# Protein content of untransfected human HEK293 cells (1 to 218 of 2188)

HEK293 is a human embryonic kidney-derived cell line widely used for expressing foreign genes. These cells served as the untransfected baseline in a study that introduced synonymous codon variants of a bacterial antibiotic-resistance gene (Sh ble, which confers zeocin resistance), fused to a fluorescent reporter, into HEK293 cells. The profile shows what the unmodified cells contain, without any plasmid or reporter.

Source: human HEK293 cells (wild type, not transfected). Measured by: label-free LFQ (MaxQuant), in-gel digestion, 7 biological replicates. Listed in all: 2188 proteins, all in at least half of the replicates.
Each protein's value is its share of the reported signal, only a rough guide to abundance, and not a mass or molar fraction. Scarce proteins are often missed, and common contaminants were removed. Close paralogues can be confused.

ACTG1 Actin, cytoplasmic 2 [P63261]	5.2%
H4C1 Histone H4 [P62805]	3.7%
H2BC4/H2BC14/H2BC15/… Histone H2B type 1-C/E/F/G/I [P62807]	3.2%
H2AC14/H2AC12/H2AJ/… Histone H2A type 1-J [Q99878]	2.8%
EEF1A1/EEF1A1P5 Elongation factor 1-alpha 1 [P68104]	2%
TUBA1B Tubulin alpha-1B chain [P68363]	1.6%
ENO1 Alpha-enolase [P06733]	1.5%
TUBB4B Tubulin beta-4B chain [P68371]	1.4%
H3C15 Histone H3.2 [Q71DI3]	1.3%
HSP90AB1 Heat shock protein HSP 90-beta [P08238]	1.2%
CSE1L Exportin-2 [P55060]	1%
GAPDH Glyceraldehyde-3-phosphate dehydrogenase [P04406]	1%
HSPA1B/HSPA1A Heat shock 70 kDa protein 1B [P0DMV9]	0.99%
HSPA8 Heat shock cognate 71 kDa protein [P11142]	0.9%
PKM Pyruvate kinase PKM [P14618]	0.87%
HSPD1 60 kDa heat shock protein, mitochondrial [P10809]	0.87%
HNRNPA2B1 Heterogeneous nuclear ribonucleoproteins A2/B1 [P22626]	0.75%
H1-2 Histone H1.2 [P16403]	0.69%
ATP5F1B ATP synthase F(1) complex subunit beta, mitochondrial [P06576]	0.67%
EEF2 Elongation factor 2 [P13639]	0.66%
FLNA Filamin-A [P21333]	0.64%
YWHAE 14-3-3 protein epsilon [P62258]	0.64%
TPI1 Triosephosphate isomerase [P60174]	0.59%
RPS27A/UBA52/UBB/… Ubiquitin-ribosomal protein eS31 fusion protein [P62979]	0.56%
ATP5F1A ATP synthase F(1) complex subunit alpha, mitochondrial [P25705]	0.53%
LDHB L-lactate dehydrogenase B chain [P07195]	0.53%
HNRNPK Heterogeneous nuclear ribonucleoprotein K [P61978]	0.51%
VIM Vimentin [P08670]	0.5%
NCL Nucleolin [P19338]	0.49%
HNRNPA1/HNRNPA1L2/HNRNPA1L3 Heterogeneous nuclear ribonucleoprotein A1 [P09651]	0.47%
UBA1 Ubiquitin-like modifier-activating enzyme 1 [P22314]	0.46%
HSP90B1 Endoplasmin [P14625]	0.45%
MDH2 Malate dehydrogenase, mitochondrial [P40926]	0.44%
ALDOA Fructose-bisphosphate aldolase A [P04075]	0.43%
PPIA Peptidyl-prolyl cis-trans isomerase A [P62937]	0.42%
PRDX1 Peroxiredoxin-1 [Q06830]	0.41%
ACTN4 Alpha-actinin-4 [O43707]	0.41%
EIF4A1 Eukaryotic initiation factor 4A-I [P60842]	0.41%
CKB Creatine kinase B-type [P12277]	0.41%
HSP90AA1 Heat shock protein HSP 90-alpha [P07900]	0.41%
HNRNPM Heterogeneous nuclear ribonucleoprotein M [P52272]	0.4%
PARP1 Poly [ADP-ribose] polymerase 1 [P09874]	0.4%
PGK1 Phosphoglycerate kinase 1 [P00558]	0.4%
HNRNPU Heterogeneous nuclear ribonucleoprotein U [Q00839]	0.4%
EFTUD2 116 kDa U5 small nuclear ribonucleoprotein component [Q15029]	0.39%
TUBB Tubulin beta chain [P07437]	0.37%
GPI Glucose-6-phosphate isomerase [P06744]	0.36%
KRT8 Keratin, type II cytoskeletal 8 [P05787]	0.35%
PHGDH D-3-phosphoglycerate dehydrogenase [O43175]	0.35%
TKT Transketolase [P29401]	0.35%
PTBP1 Polypyrimidine tract-binding protein 1 [P26599]	0.35%
LDHA L-lactate dehydrogenase A chain [P00338]	0.33%
EEF1G Elongation factor 1-gamma [P26641]	0.32%
HNRNPC Heterogeneous nuclear ribonucleoproteins C1/C2 [P07910]	0.32%
SHMT2 Serine hydroxymethyltransferase, mitochondrial [P34897]	0.32%
XRCC6 X-ray repair cross-complementing protein 6 [P12956]	0.3%
NME2/NME2P1 Nucleoside diphosphate kinase B [P22392]	0.3%
PFN1 Profilin-1 [P07737]	0.29%
FPPCON_ENSBTAP00000024146	0.29%
CCT3 T-complex protein 1 subunit gamma [P49368]	0.28%
KPNB1 Importin subunit beta-1 [Q14974]	0.28%
TRIM28 Transcription intermediary factor 1-beta [Q13263]	0.28%
TAGLN2 Transgelin-2 [P37802]	0.28%
RAN GTP-binding nuclear protein Ran [P62826]	0.27%
GANAB Neutral alpha-glucosidase AB [Q14697]	0.26%
CLTC Clathrin heavy chain 1 [Q00610]	0.26%
HSPA5 Endoplasmic reticulum chaperone BiP [P11021]	0.26%
NPM1 Nucleophosmin [P06748]	0.26%
CCT2 T-complex protein 1 subunit beta [P78371]	0.25%
DDX39B Spliceosome RNA helicase DDX39B [Q13838]	0.25%
HNRNPH1 Heterogeneous nuclear ribonucleoprotein H [P31943]	0.24%
VCP Transitional endoplasmic reticulum ATPase [P55072]	0.24%
DHX9 ATP-dependent RNA helicase A [Q08211]	0.24%
SLC25A6 ADP/ATP translocase 3 [P12236]	0.23%
RPS4X Small ribosomal subunit protein eS4, X isoform [P62701]	0.23%
RPSA Small ribosomal subunit protein uS2 [P08865]	0.23%
CFL1 Cofilin-1 [P23528]	0.22%
CCT8 T-complex protein 1 subunit theta [P50990]	0.22%
SFPQ Splicing factor, proline- and glutamine-rich [P23246]	0.22%
RPLP0/RPLP0P6 Large ribosomal subunit protein uL10 [P05388]	0.22%
EIF4A3 Eukaryotic initiation factor 4A-III [P38919]	0.21%
YWHAZ 14-3-3 protein zeta/delta [P63104]	0.21%
ANXA1 Annexin A1 [P04083]	0.21%
HSPA9 Stress-70 protein, mitochondrial [P38646]	0.21%
XRCC5 X-ray repair cross-complementing protein 5 [P13010]	0.21%
TUFM Elongation factor Tu, mitochondrial [P49411]	0.21%
LMNB1 Lamin-B1 [P20700]	0.2%
PGAM1 Phosphoglycerate mutase 1 [P18669]	0.2%
PDIA3 Protein disulfide-isomerase A3 [P30101]	0.2%
VDAC1 Non-selective voltage-gated ion channel VDAC1 [P21796]	0.2%
PHB2 Prohibitin-2 [Q99623]	0.2%
GOT2 Aspartate aminotransferase, mitochondrial [P00505]	0.2%
KRT18 Keratin, type I cytoskeletal 18 [P05783]	0.19%
IGF2BP1 Insulin-like growth factor 2 mRNA-binding protein 1 [Q9NZI8]	0.19%
RPS3 Small ribosomal subunit protein uS3 [P23396]	0.19%
H2BC21/H2BC3/H2BC17 Histone H2B type 2-E [Q16778]	0.19%
ACTC1 Actin, alpha cardiac muscle 1 [P68032]	0.18%
ILF3 Interleukin enhancer-binding factor 3 [Q12906]	0.18%
CCT4 T-complex protein 1 subunit delta [P50991]	0.18%
MATR3 Matrin-3 [P43243]	0.18%
PHB1 Prohibitin 1 [P35232]	0.18%
HNRNPA3 Heterogeneous nuclear ribonucleoprotein A3 [P51991]	0.18%
GDI2 Rab GDP dissociation inhibitor beta [P50395]	0.18%
PCBP2 Poly(rC)-binding protein 2 [Q15366]	0.18%
PRDX6 Peroxiredoxin-6 [P30041]	0.17%
HNRNPL Heterogeneous nuclear ribonucleoprotein L [P14866]	0.17%
SYNCRIP Heterogeneous nuclear ribonucleoprotein Q [O60506]	0.17%
RPS7 Small ribosomal subunit protein eS7 [P62081]	0.17%
ILF2 Interleukin enhancer-binding factor 2 [Q12905]	0.17%
MYH9 Myosin-9 [P35579]	0.17%
CCT6A T-complex protein 1 subunit zeta [P40227]	0.16%
HMGB1/HMGB1P1 High mobility group protein B1 [P09429]	0.16%
ANXA5 Annexin A5 [P08758]	0.16%
CS Citrate synthase, mitochondrial [O75390]	0.16%
MSN Moesin [P26038]	0.16%
PRDX2 Peroxiredoxin-2 [P32119]	0.16%
P4HB Protein disulfide-isomerase [P07237]	0.16%
RPS13 Small ribosomal subunit protein uS15 [P62277]	0.16%
RACK1 Small ribosomal subunit protein RACK1 [P63244]	0.16%
NONO Non-POU domain-containing octamer-binding protein [Q15233]	0.16%
PA2G4 Proliferation-associated protein 2G4 [Q9UQ80]	0.15%
PABPC1/PABPC3 Polyadenylate-binding protein 1 [P11940]	0.15%
DDX5 Probable ATP-dependent RNA helicase DDX5 [P17844]	0.15%
RPS3A Small ribosomal subunit protein eS1 [P61247]	0.15%
CCT7 T-complex protein 1 subunit eta [Q99832]	0.15%
CCT5 T-complex protein 1 subunit epsilon [P48643]	0.15%
RPS2 Small ribosomal subunit protein uS5 [P15880]	0.15%
TCP1 T-complex protein 1 subunit alpha [P17987]	0.15%
ANXA2/ANXA2P2 Annexin A2 [P07355]	0.15%
CAND1 Cullin-associated NEDD8-dissociated protein 1 [Q86VP6]	0.15%
NPEPPS Puromycin-sensitive aminopeptidase [P55786]	0.15%
EIF5A/EIF5AL1 Eukaryotic translation initiation factor 5A-1 [P63241]	0.15%
H3-7 Histone H3-7 [Q5TEC6]	0.15%
HNRNPD Heterogeneous nuclear ribonucleoprotein D0 [Q14103]	0.14%
GSTP1 Glutathione S-transferase P [P09211]	0.14%
KHSRP Far upstream element-binding protein 2 [Q92945]	0.14%
RPL7 Large ribosomal subunit protein uL30 [P18124]	0.14%
FASN Fatty acid synthase [P49327]	0.14%
RPL4 Large ribosomal subunit protein uL4 [P36578]	0.14%
VDAC2 Non-selective voltage-gated ion channel VDAC2 [P45880]	0.13%
FKBP4 Peptidyl-prolyl cis-trans isomerase FKBP4 [Q02790]	0.12%
RPS9 Small ribosomal subunit protein uS4 [P46781]	0.12%
PPP2R1A Serine/threonine-protein phosphatase 2A 65 kDa regulatory subunit A alpha isoform [P30153]	0.12%
MACROH2A1 Core histone macro-H2A.1 [O75367]	0.12%
RPS16 Small ribosomal subunit protein uS9 [P62249]	0.12%
CALR Calreticulin [P27797]	0.12%
UCHL1 Ubiquitin carboxyl-terminal hydrolase isozyme L1 [P09936]	0.12%
RPS18 Small ribosomal subunit protein uS13 [P62269]	0.12%
SSB Lupus La protein [P05455]	0.12%
LRPPRC Leucine-rich PPR motif-containing protein, mitochondrial [P42704]	0.12%
DDX17 Probable ATP-dependent RNA helicase DDX17 [Q92841]	0.12%
RBMX RNA-binding motif protein, X chromosome [P38159]	0.12%
LMNA Prelamin-A/C [P02545]	0.11%
PEBP1 Phosphatidylethanolamine-binding protein 1 [P30086]	0.11%
GARS1 Glycine--tRNA ligase [P41250]	0.11%
DDX3X ATP-dependent RNA helicase DDX3X [O00571]	0.11%
TALDO1 Transaldolase [P37837]	0.11%
RPL7A Large ribosomal subunit protein eL8 [P62424]	0.11%
TLN1 Talin-1 [Q9Y490]	0.11%
PSAT1 Phosphoserine aminotransferase [Q9Y617]	0.1%
MDH1 Malate dehydrogenase, cytoplasmic [P40925]	0.1%
ATP1A1 Sodium/potassium-transporting ATPase subunit alpha-1 [P05023]	0.1%
PSMD11 26S proteasome non-ATPase regulatory subunit 11 [O00231]	0.1%
RPL3 Large ribosomal subunit protein uL3 [P39023]	0.1%
PLS3 Plastin-3 [P13797]	0.1%
PDIA6 Protein disulfide-isomerase A6 [Q15084]	0.1%
YARS1 Tyrosine--tRNA ligase, cytoplasmic [P54577]	0.1%
HSPA4 Heat shock 70 kDa protein 4 [P34932]	0.1%
RPL6 Large ribosomal subunit protein eL6 [Q02878]	0.1%
RBBP7 Histone-binding protein RBBP7 [Q16576]	0.1%
RPS19 Small ribosomal subunit protein eS19 [P39019]	0.1%
HNRNPR Heterogeneous nuclear ribonucleoprotein R [O43390]	0.099%
HSD17B10 3-hydroxyacyl-CoA dehydrogenase type-2 [Q99714]	0.099%
RPL13 Large ribosomal subunit protein eL13 [P26373]	0.099%
STIP1 Stress-induced-phosphoprotein 1 [P31948]	0.098%
GLO1 Lactoylglutathione lyase [Q04760]	0.098%
FSCN1 Fascin [Q16658]	0.098%
PCNA Proliferating cell nuclear antigen [P12004]	0.097%
RPL10A Large ribosomal subunit protein uL1 [P62906]	0.096%
PDIA4 Protein disulfide-isomerase A4 [P13667]	0.096%
RPN1 Dolichyl-diphosphooligosaccharide--protein glycosyltransferase subunit 1 [P04843]	0.096%
ACLY ATP-citrate synthase [P53396]	0.093%
RPL11 Large ribosomal subunit protein uL5 [P62913]	0.093%
SERPINH1 Serpin H1 [P50454]	0.093%
RPS8 Small ribosomal subunit protein eS8 [P62241]	0.092%
AHCY Adenosylhomocysteinase [P23526]	0.092%
EZR Ezrin [P15311]	0.089%
LRRC59 Leucine-rich repeat-containing protein 59 [Q96AG4]	0.088%
TARS1 Threonine--tRNA ligase 1, cytoplasmic [P26639]	0.088%
DARS1 Aspartate--tRNA ligase, cytoplasmic [P14868]	0.088%
PGD 6-phosphogluconate dehydrogenase, decarboxylating [P52209]	0.087%
RPL27 Large ribosomal subunit protein eL27 [P61353]	0.086%
HNRNPAB Heterogeneous nuclear ribonucleoprotein A/B [Q99729]	0.086%
PRDX3 Thioredoxin-dependent peroxide reductase, mitochondrial [P30048]	0.085%
RPS10 Small ribosomal subunit protein eS10 [P46783]	0.085%
SND1 Staphylococcal nuclease domain-containing protein 1 [Q7KZF4]	0.084%
CKAP4 Cytoskeleton-associated protein 4 [Q07065]	0.084%
PARK7 Parkinson disease protein 7 [Q99497]	0.083%
CLIC1 Chloride intracellular channel protein 1 [O00299]	0.083%
UBA2 SUMO-activating enzyme subunit 2 [Q9UBT2]	0.083%
ARHGDIA Rho GDP-dissociation inhibitor 1 [P52565]	0.082%
MCM3 DNA replication licensing factor MCM3 [P25205]	0.082%
HMGB2 High mobility group protein B2 [P26583]	0.082%
PCBP1 Poly(rC)-binding protein 1 [Q15365]	0.081%
EEF1D Elongation factor 1-delta [P29692]	0.081%
MCM7 DNA replication licensing factor MCM7 [P33993]	0.081%
RUVBL1 RuvB-like 1 [Q9Y265]	0.081%
PRPF19 Pre-mRNA-processing factor 19 [Q9UMS4]	0.081%
ELAVL1 ELAV-like protein 1 [Q15717]	0.08%
GART Trifunctional purine biosynthetic protein adenosine-3 [P22102]	0.08%
MTHFD1 C-1-tetrahydrofolate synthase, cytoplasmic [P11586]	0.079%
CANX Calnexin [P27824]	0.079%
SUMO2 Small ubiquitin-related modifier 2 [P61956]	0.078%
HSPE1 10 kDa heat shock protein, mitochondrial [P61604]	0.078%
HNRNPF Heterogeneous nuclear ribonucleoprotein F [P52597]	0.077%
RPL5 Large ribosomal subunit protein uL18 [P46777]	0.077%
IQGAP1 Ras GTPase-activating-like protein IQGAP1 [P46940]	0.076%
EIF3A Eukaryotic translation initiation factor 3 subunit A [Q14152]	0.075%

Cytoplasmic actin, core histones, elongation factor 1-alpha and tubulins head the list, followed by glycolytic enzymes (enolase, GAPDH, pyruvate kinase) and HSP90/HSP70 chaperones, as expected for a whole-cell lysate of a fast-growing line. Creatine kinase B and vimentin rank high, which fits HEK293's partly neuronal and mesenchymal character. Values are each protein's share of the total protein signal, not absolute amounts.